== CELE_F44E5.1 (ATP synthase subunit e, mitochondrial), Caenorhabditis elegans ==

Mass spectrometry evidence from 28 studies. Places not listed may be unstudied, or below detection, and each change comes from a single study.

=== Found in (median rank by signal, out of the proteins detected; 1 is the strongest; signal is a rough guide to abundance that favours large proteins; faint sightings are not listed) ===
adult worm | no. 220 of 2100 (1 study)
whole body | no. 410 of 4900 (6 studies, 220 to 640)
intestine | no. 300 of 2100 (1 study)
whole worm | no. 270 of 1400 (1 study)
larva | no. 430 of 3300 (1 study)
dauer larva | no. 430 of 3100 (1 study)
whole organism | no. 520 of 4100 (6 studies, 310 to 920)
L4 larva | no. 330 of 1700 (1 study)
gonad | no. 460 of 2500 (1 study)
germline | no. 260 of 720 (1 study)
young adult | no. 1200 of 5200 (2 studies, 360 to 2000)
whole animal | no. 1400 of 4700 (4 studies, 570 to 2200)

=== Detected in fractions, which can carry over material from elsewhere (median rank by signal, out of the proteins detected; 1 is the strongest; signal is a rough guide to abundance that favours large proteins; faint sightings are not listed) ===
whole animal, polysomes | no. 190 of 2900 (1 study)
whole animal, insoluble fraction | no. 610 of 3900 (1 study)
whole-animal lysate, insoluble fraction | no. 520 of 2700 (1 study)
whole-animal lysate, soluble fraction | no. 900 of 4000 (1 study)

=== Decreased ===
UV-B (60 mJ/cm2, 6 h) vs mock treatment, in whole L1 larvae of Caenorhabditis elegans (wild type N2): 1.5× (n=5)
day 6 vs day 0, wild type, in insoluble protein aggregates from Caenorhabditis elegans: 2.7× (n=3)
day 5 vs day 1 of adulthood, wild type, in whole adult C. elegans worms: 2.5× (n=4)

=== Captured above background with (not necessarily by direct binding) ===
SUTU-7::TurboID pull-down vs rab-3 promoter TurboID control pull-down, in streptavidin pull-downs from whole-worm lysates of Caenorhabditis elegans: 5.5× (n=3)

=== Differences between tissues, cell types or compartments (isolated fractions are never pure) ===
gonad vs intestine, single-worm tissue, in Caenorhabditis elegans: 2× lower (n=6)
gonad vs intestine, tissue pooled from five worms, in Caenorhabditis elegans: 2.6× lower (n=4)
gonad vs intestine, in Caenorhabditis elegans: 2.6× lower (n=3)